## CLINT1 ENTH domain-containing protein in Gallus gallus

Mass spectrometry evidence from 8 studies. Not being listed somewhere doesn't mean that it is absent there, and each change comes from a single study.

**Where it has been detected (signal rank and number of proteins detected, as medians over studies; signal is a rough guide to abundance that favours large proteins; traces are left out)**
- bursa of Fabricius (Gallus gallus with Reticuloendotheliosis virus)  #700 of 5600 (1 study)
- embryonic fibroblasts  #460 of 2300 (1 study)
- liver  #1300 of 5300 (1 study)
- DT40 cells  #1300 of 5100 (2 studies, 1000 to 1600)
- midbrain  #2000 of 5800 (1 study)
- chondrogenic micromass culture  #2200 of 5900 (1 study)
- brain  #2900 of 6300 (1 study)

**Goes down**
- day 6 vs day 1 of chondrogenic culture, in chondrogenic micromass cultures from chicken embryonic limb bud chondroprogenitor cells: 1.9× (n=3)